**Fahd1 – Acylpyruvase FAHD1, mitochondrial, Cricetulus griseus**

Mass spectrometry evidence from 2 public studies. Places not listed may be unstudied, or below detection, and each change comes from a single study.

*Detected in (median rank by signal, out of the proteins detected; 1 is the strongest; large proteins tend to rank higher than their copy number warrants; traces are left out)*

• CHO-K1GS cells  #2400 of 4700 (1 study)
• CHO-K1 cells  #3500 of 5500 (1 study)

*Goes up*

• non-antibody-producing CHO-K1GS cells grown in shake-flask culture | stationary phase (168 h) vs exponential growth phase (96 h) | 1.5× (n=4)